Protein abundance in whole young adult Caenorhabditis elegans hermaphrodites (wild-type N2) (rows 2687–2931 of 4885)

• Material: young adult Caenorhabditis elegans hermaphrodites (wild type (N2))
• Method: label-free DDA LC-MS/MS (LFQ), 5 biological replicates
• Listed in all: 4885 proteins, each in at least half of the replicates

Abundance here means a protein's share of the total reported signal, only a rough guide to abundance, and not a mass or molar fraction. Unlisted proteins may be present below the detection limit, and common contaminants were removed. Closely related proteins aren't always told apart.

• nol-16 – Nucleolar protein 16 [22 ppm, found in 4 of 5]
• elpc-3 – Elongator complex protein 3 [22 ppm]
• unc-104 – Kinesin-like protein unc-104 [22 ppm]
• ina-1 – Integrin alpha ina-1 [22 ppm]
• C01B10.9 – Bis(5'-adenosyl)-triphosphatase [22 ppm]
• glod-4 – Glyoxalase 1 [22 ppm]
• T19C3.2 – Uncharacterized protein T19C3.2 [22 ppm]
• rap-1 – Ras-related protein Rap-1 [22 ppm]
• F53E10.6 – RRP15-like protein [22 ppm]
• natc-2 – N-acetyltransferase domain-containing protein [22 ppm]
• CELE_F32A11.1 – Mitochondrial import inner membrane translocase subunit Tim21 [22 ppm]
• B0495.9 – Uncharacterized protein B0495.9 [22 ppm]
• rab-33 – Ras-related protein Rab-33 [22 ppm]
• col-175 – Col_cuticle_N domain-containing protein [22 ppm]
• snf-11 – Transporter [22 ppm]
• sec-5 – Exocyst complex component 2 [22 ppm]
• CELE_T12G3.4 – Str_synth domain-containing protein [22 ppm, found in 4 of 5]
• him-10 – Kinetochore protein Nuf2 homolog [22 ppm]
• CELE_Y7A9A.1 – Gamma-glutamyltranspeptidase 1 [22 ppm]
• dod-18 – Downstream Of DAF-16 (Regulated by DAF-16) [22 ppm]
• dnc-3 – DyNactin Complex component [22 ppm]
• nxt-1 – NTF2-related export protein [22 ppm]
• gtf-2f2 – General transcription factor IIF subunit 2 (EC 3.6.4.12) (Transcription initiation factor IIF subunit beta) [22 ppm]
• mrp-2 – ABC-type glutathione-S-conjugate transporter [22 ppm]
• CELE_F13D12.9 – Cyclopropane-fatty-acyl-phospholipid synthase [22 ppm]
• F25B5.3 – Putative cytosolic 5'-nucleotidase 3 [22 ppm]
• mrps-28 – Mitochondrial Ribosomal Protein, Small [22 ppm]
• nsun-5 – 26S rRNA (cytosine-C(5))-methyltransferase nsun-5 [22 ppm]
• ztf-4 – RRM domain-containing protein [22 ppm]
• faah-1 – Fatty acid amide hydrolase 1 [22 ppm]
• CELE_F52C12.6 – Protein kinase domain-containing protein [22 ppm]
• rab-18 – Ras-related protein Rab-18 [22 ppm]
• crld-1 – Protein disulfide isomerase crld-1 [22 ppm]
• CELE_ZK973.11 – Thioredoxin domain-containing protein [22 ppm]
• rbm-34 – RNA Binding Motif protein homolog [22 ppm, found in 4 of 5]
• tat-5 – Probable phospholipid-transporting ATPase tat-5 [21 ppm]
• pkc-1 – Protein kinase C-like 1B [21 ppm]
• ZC262.2 – Uncharacterized protein ZC262.2 [21 ppm]
• kcc-2 – K+/Cl-Cotransporter [21 ppm]
• exoc-7 – Exocyst complex component 7 (Exocyst complex component Exo70) [21 ppm]
• mrpl-10 – Mitochondrial Ribosomal Protein, Large [21 ppm]
• homt-1 – Alpha N-terminal protein methyltransferase 1 [21 ppm]
• C15H9.4 – Transmembrane and coiled-coil domains protein 2 [21 ppm]
• ncl-1 – B-box type zinc finger protein ncl-1 [21 ppm]
• CELE_F29B9.11 – Cytochrome c oxidase polypeptide VIIc [21 ppm, found in 4 of 5]
• snt-1 – Synaptotagmin-1 [21 ppm]
• C33A12.3 – UPF0462 protein C4orf33 homolog [21 ppm]
• nrd-1 – NRD (Yeast Nuclear pre-mRNA Down-regulation) homolog [21 ppm]
• CELE_F09E10.7 – DUF4440 domain-containing protein [21 ppm]
• C25G4.2 – Esterase C25G4.2 [21 ppm, found in 4 of 5]
• CELE_Y34B4A.9 – DUF19 domain-containing protein [21 ppm]
• dyrb-1 – Dynein light chain roadblock [21 ppm, found in 4 of 5]
• dnj-21 – Mitochondrial import inner membrane translocase subunit TIM14 [21 ppm, found in 4 of 5]
• ooc-5 – Torsin-like protein [21 ppm]
• epg-7 – ATG11 domain-containing protein [21 ppm]
• aqp-4 – AQuaPorin or aquaglyceroporin related [21 ppm]
• CELE_F28C6.8 – Phosphatidylglycerophosphatase and protein-tyrosine phosphatase 1 [21 ppm]
• sun-1 – Sun domain-containing protein 1 [21 ppm]
• gpa-17 – G Protein, Alpha subunit [21 ppm]
• F13E9.13 – Uncharacterized protein F13E9.13, mitochondrial [21 ppm]
• clec-56 – C-type LECtin [21 ppm]
• prp-3 – Yeast PRP (Splicing factor) related [21 ppm]
• CELE_T27D12.1 – MFS domain-containing protein [21 ppm, found in 3 of 5]
• CELE_W09C5.1 – Ribosome biogenesis protein NSA2 homolog [21 ppm]
• B0001.4 – Probable uridine-cytidine kinase [21 ppm]
• set-30 – MYND-type domain-containing protein [21 ppm]
• etc-1 – E3 ubiquitin-protein ligase etc-1 [21 ppm]
• nubp-1 – Cytosolic Fe-S cluster assembly factor NUBP1 homolog [21 ppm]
• cyn-8 – Peptidyl-prolyl cis-trans isomerase 8 [21 ppm]
• exos-3 – KH_dom_type_1 domain-containing protein [21 ppm]
• mrpl-39 – Mitochondrial Ribosomal Protein, Large [21 ppm, found in 4 of 5]
• ckb-4 – Choline Kinase B [21 ppm]
• uda-1 – Nucleoside-diphosphatase uda-1 [21 ppm]
• arx-5 – Probable actin-related protein 2/3 complex subunit 3 [21 ppm]
• C34C12.6 – CRAL-TRIO domain-containing protein C34C12.6 [21 ppm]
• ehs-1 – EHS-1 (Eps15 (Endocytosis protein) Homologous Sequence) [21 ppm]
• sacy-1 – Suppressor of ACY-4 sterility [21 ppm]
• arl-8 – ARF-Like (Novel small G protein indispensable for equal chromosome segregation) [21 ppm]
• wago-4 – Argonaute protein wago-4 [21 ppm]
• CELE_F45H10.3 – NADH dehydrogenase [ubiquinone] 1 alpha subcomplex subunit 7 [21 ppm, found in 4 of 5]
• CELE_K11H12.7 – Protein sleepless [21 ppm, found in 4 of 5]
• rsd-3 – ENTH domain-containing protein [21 ppm]
• chmp-7 – Charged Multivesicular Body Protein homolog [21 ppm]
• pde-6 – Probable 3',5'-cyclic phosphodiesterase pde-6 [21 ppm]
• eif-2bbeta – Eukaryotic Initiation Factor [21 ppm]
• ced-7 – ABC transporter ced-7 [21 ppm]
• pcaf-1 – P300/CBP Associated Factor homolog [20 ppm]
• pmp-4 – Peroxisomal Membrane Protein related [20 ppm]
• iscu-1 – NifU_N domain-containing protein [20 ppm]
• ubxn-4 – UBX domain-containing protein 4 [20 ppm]
• F58H1.3 – Enolase-phosphatase E1 [20 ppm, found in 4 of 5]
• qua-1 – Protein qua-1 [20 ppm]
• CELE_T01H8.2 – PALP domain-containing protein [20 ppm]
• pid-3 – Protein pid-3 [20 ppm]
• trap-3 – TRanslocon-Associated Protein [20 ppm, found in 4 of 5]
• CELE_T07D3.9 – HotDog ACOT-type domain-containing protein [20 ppm]
• snx-17 – Sorting nexin-17 homolog [20 ppm]
• CELE_D1005.2 – UTP--glucose-1-phosphate uridylyltransferase (EC 2.7.7.9) [20 ppm]
• rbc-1 – WD_REPEATS_REGION domain-containing protein [20 ppm]
• unc-95 – LIM domain-containing protein unc-95 [20 ppm]
• rsp-5 – Probable splicing factor, arginine/serine-rich 5 [20 ppm]
• CELE_T20D3.14 – CHCH domain-containing protein [20 ppm]
• gly-4 – Polypeptide N-acetylgalactosaminyltransferase 4 [20 ppm]
• mec-7 – Tubulin beta-1 chain [20 ppm]
• ugt-48 – Putative UDP-glucuronosyltransferase ugt-48 [20 ppm]
• F57B9.1 – Putative pyridoxamine 5'-phosphate oxidase [20 ppm]
• ugt-25 – UDP-glucuronosyltransferase (EC 2.4.1.17) [20 ppm, found in 4 of 5]
• cpsf-3 – Cleavage and Polyadenylation Specificity Factor [20 ppm]
• mrpl-32 – Large ribosomal subunit protein bL32m [20 ppm, found in 4 of 5]
• thoc-5 – THO Complex (Transcription factor/nuclear export) subunit [20 ppm]
• grl-5 – Ground-like domain-containing protein [20 ppm]
• dpy-28 – Condensin complex subunit 1 [20 ppm]
• CELE_F32A5.8 – DeHydrogenases, Short chain [20 ppm]
• mpst-3 – MercaptoPyruvate SulfurTransferase homolog [20 ppm, found in 4 of 5]
• CELE_F23B12.4 – Reelin domain-containing protein [20 ppm]
• mlt-11 – Papilin [20 ppm]
• C04F5.8 – tRNA (guanine(46)-N(7))-methyltransferase [20 ppm]
• pafo-1 – RNA polymerase II-associated factor 1 homolog [20 ppm]
• ncbp-2 – Nuclear cap-binding protein subunit 2 [20 ppm]
• otub-1 – Ubiquitin thioesterase otubain-like [20 ppm]
• tre-1 – Trehalase (EC 3.2.1.28) (Alpha-trehalose glucohydrolase) [20 ppm]
• chd-3 – Chromodomain-helicase-DNA-binding protein 3 homolog [20 ppm]
• clec-150 – C-type lectin domain-containing protein [20 ppm]
• sec-31 – WD_REPEATS_REGION domain-containing protein [20 ppm]
• crn-2 – Cell death-related nuclease 2 (Cell-death-Related Nuclease) [20 ppm, found in 4 of 5]
• ZK512.4 – Signal recognition particle 9 kDa protein [20 ppm]
• obr-1 – Oxysterol-binding protein [20 ppm]
• C35E7.10 – Tyrosine-protein kinase (EC 2.7.10.2) [20 ppm]
• pinn-4 – Peptidyl-prolyl cis-trans isomerase (EC 5.2.1.8) [20 ppm, found in 3 of 5]
• ttr-31 – TransThyretin-Related family domain [20 ppm]
• gba-4 – Putative glucosylceramidase 4 [20 ppm]
• frl-1 – FRL (Formin Related gene in Leukocytes) homolog [20 ppm]
• bet-1 – Bromodomain-containing protein bet-1 [20 ppm]
• ugt-47 – Putative UDP-glucuronosyltransferase ugt-47 [20 ppm]
• Q23409 [20 ppm]
• soc-2 – Leucine-rich repeat protein soc-2 [20 ppm]
• F21D5.5 – Uncharacterized protein F21D5.5 [20 ppm]
• CELE_H27A22.1 – Peptidase_M28 domain-containing protein [20 ppm]
• egl-21 – Carboxypeptidase E [20 ppm]
• elo-5 – Long chain fatty acid elongase 5 [20 ppm]
• acl-9 – PlsC domain-containing protein [19 ppm]
• clec-72 – C-type lectin domain-containing protein [19 ppm]
• mtpn-1 – ANK_REP_REGION domain-containing protein [19 ppm]
• CELE_Y95B8A.8 – DZF domain-containing protein [19 ppm]
• CELE_Y95D11A.1 – Large ribosomal subunit protein mL52 [19 ppm]
• rol-6 – Cuticle collagen rol-6 [19 ppm]
• mep-1 – MOG interacting and ectopic P-granules protein 1 [19 ppm]
• trip-4 – ASC-1 (Zf-C2HC5 domain-containing protein) [19 ppm]
• CELE_F19F10.3 – DUF4440 domain-containing protein [19 ppm]
• tiar-2 – TIA-1/TIAL RNA binding protein homolog [19 ppm]
• Q21020 [19 ppm]
• rbm-7 – RRM domain-containing protein [19 ppm]
• syp-1 – Synaptonemal complex protein SYP-1 [19 ppm]
• adr-2 – Double-stranded RNA-specific adenosine deaminase adr-2 [19 ppm]
• coq-1 – COenzyme Q (Ubiquinone) biosynthesis [19 ppm]
• spp-2 – Saposin B-type domain-containing protein [19 ppm]
• CELE_R13D11.4 – N-acetyltransferase domain-containing protein [19 ppm]
• C24G6.8 – Probable peptidyl-tRNA hydrolase 2 [19 ppm]
• CELE_F25G6.9 – Signal recognition particle 14 kDa protein [19 ppm]
• CELE_W02H5.8 – Triokinase/FMN cyclase [19 ppm]
• algn-2 – Asparagine Linked Glycosylation (ALG) homolog, Nematode [19 ppm]
• pkc-3 – Protein kinase C-like 3 [19 ppm]
• C06E1.9 – Uncharacterized protein C06E1.9 [19 ppm]
• CELE_F58D5.7 – Uncharacterized protein [19 ppm]
• CELE_F23D12.11 – GLOBIN domain-containing protein [19 ppm]
• cacn-1 – Splicing factor Cactin [19 ppm]
• prmt-7 – Protein arginine N-methyltransferase 7 [19 ppm]
• CELE_Y38C1AA.1 – PlsC domain-containing protein [19 ppm]
• mog-4 – Probable pre-mRNA-splicing factor ATP-dependent RNA helicase mog-4 [19 ppm]
• C10C5.4 – M20_dimer domain-containing protein [19 ppm]
• dut-1 – DeoxyUTPase (Deoxyuridinetriphosphatase) [19 ppm]
• mpc-2 – Probable mitochondrial pyruvate carrier 2 [19 ppm]
• CELE_F35H10.2 – SnoaL-like domain-containing protein [19 ppm]
• sec-12 – WD_REPEATS_REGION domain-containing protein [19 ppm]
• col-117 – COLlagen structural (Col_cuticle_N domain-containing protein) [19 ppm, found in 3 of 5]
• hlb-1 – Liprin-beta homolog [19 ppm]
• ugt-9 – UDP-GlucuronosylTransferase [19 ppm]
• CELE_F40F8.11 – DUF1768 domain-containing protein [19 ppm]
• skat-1 – Probable amino acid transporter skat-1 [19 ppm]
• CELE_D2030.7 – C2H2-type domain-containing protein [19 ppm, found in 4 of 5]
• glna-1 – ANK_REP_REGION domain-containing protein [19 ppm]
• ppk-1 – PIPK domain-containing protein [19 ppm]
• vps-22 – Vacuolar-sorting protein SNF8 [19 ppm]
• CELE_Y37E11AM.3 – 3-dehydrosphinganine reductase [19 ppm]
• pde-4 – Probable 3',5'-cyclic-AMP phosphodiesterase pde-4 [19 ppm]
• CELE_Y110A7A.9 – WD_REPEATS_REGION domain-containing protein [19 ppm]
• inx-15 – Innexin [19 ppm]
• hsp-43 – SHSP domain-containing protein [19 ppm]
• rbm-25 – PWI domain-containing protein [19 ppm]
• zmp-3 – Matrix metalloproteinase-C [18 ppm]
• feh-1 – Protein Fe65 homolog [18 ppm]
• cyn-11 – Peptidyl-prolyl cis-trans isomerase 11 [18 ppm, found in 4 of 5]
• arp-11 – Actin-Related Proteins [18 ppm]
• CELE_Y57G11C.43 – Protein KTI12 homolog [18 ppm]
• CELE_F53E10.1 – MOSC domain-containing protein [18 ppm]
• ttr-41 – TransThyretin-Related family domain [18 ppm, found in 3 of 5]
• cyp-37b1 – CYtochrome P450 family [18 ppm]
• CELE_W07E6.2 – WD_REPEATS_REGION domain-containing protein [18 ppm]
• cyp-33e2 – CYtochrome P450 family [18 ppm]
• ZK1236.5 – Uncharacterized protein ZK1236.5 [18 ppm, found in 4 of 5]
• riok-2 – Serine/threonine-protein kinase RIO2 [18 ppm]
• CELE_F56F11.4 – AAA domain-containing protein [18 ppm, found in 4 of 5]
• CELE_F42A10.5 – Protein CDV3 homolog [18 ppm]
• CELE_Y49E10.4 – protein disulfide-isomerase [18 ppm]
• eif-2bdelta – Eukaryotic Initiation Factor [18 ppm]
• cnep-1 – CTD nuclear envelope phosphatase 1 homolog [18 ppm]
• pph-6 – Serine/threonine-protein phosphatase 6 catalytic subunit [18 ppm, found in 4 of 5]
• C26C6.9 – GOLD domain-containing protein [18 ppm]
• clec-84 – C-type lectin domain-containing protein [18 ppm]
• dcn-1 – Defective in cullin neddylation protein 1 [18 ppm]
• C29F7.1 – CHK domain-containing protein [18 ppm]
• rnp-3 – RNP (RRM RNA binding domain) containing [18 ppm, found in 4 of 5]
• ptps-1 – Putative 6-pyruvoyl tetrahydrobiopterin synthase [18 ppm]
• tsg-101 – Tumor Susceptibility Gene homolog [18 ppm]
• CELE_T03F7.7 – CRAL-TRIO domain-containing protein [18 ppm]
• dhs-20 – DeHydrogenases, Short chain [18 ppm]
• cwf-19L1 – CWF19-like protein 1 homolog [18 ppm]
• best-14 – Bestrophin homolog 14 [18 ppm]
• CELE_M01F1.4 – Transmembrane protein 245 [18 ppm]
• lys-2 – Lysozyme-like protein 2 [18 ppm]
• ttr-47 – TransThyretin-Related family domain [18 ppm]
• bgal-1 – Beta-galactosidase (EC 3.2.1.23) [18 ppm]
• mrps-6 – Mitochondrial Ribosomal Protein, Small [18 ppm]
• alkb-8 – Fe2OG dioxygenase domain-containing protein [18 ppm]
• set-29 – SET domain-containing protein [18 ppm]
• mrpl-45 – Large ribosomal subunit protein mL45 [18 ppm]
• CELE_Y6B3B.9 – C2H2-type domain-containing protein [18 ppm]
• wsp-1 – WASP (Actin cytoskeleton modulator) homolog [18 ppm, found in 4 of 5]
• mogs-1 – Mannosyl-oligosaccharide glucosidase [18 ppm]
• Y75B8A.31 – FAM172 family protein homolog Y75B8A.31 [18 ppm]
• sec-3 – Exocyst complex component 1 [18 ppm]
• mbf-1 – HTH cro/C1-type domain-containing protein [18 ppm, found in 4 of 5]
• ttr-46 – Transthyretin-like protein 46 [18 ppm, found in 4 of 5]
• C26B9.3 – Uncharacterized protein [18 ppm]
• CELE_ZK596.1 – DUF148 domain-containing protein [18 ppm]
• dhps-1 – Deoxyhypusine synthase [18 ppm]
• gly-9 – Probable N-acetylgalactosaminyltransferase 9 [18 ppm]
• vps-20 – Related to yeast Vacuolar Protein Sorting factor [18 ppm]
• CELE_Y53H1B.2 – Slit-like 3 protein [18 ppm]
• rae-1 – mRNA export factor rae-1 [18 ppm]
• CELE_T20D3.2 – DUF19 domain-containing protein [18 ppm, found in 4 of 5]
• C09F9.2 – EGF-like domain-containing protein [18 ppm]
• CELE_T28A11.2 – DUF19 domain-containing protein [18 ppm]
• tsp-8 – Tetraspanin [18 ppm]
• slc-30a9 – SLC (SoLute Carrier) homolog [18 ppm]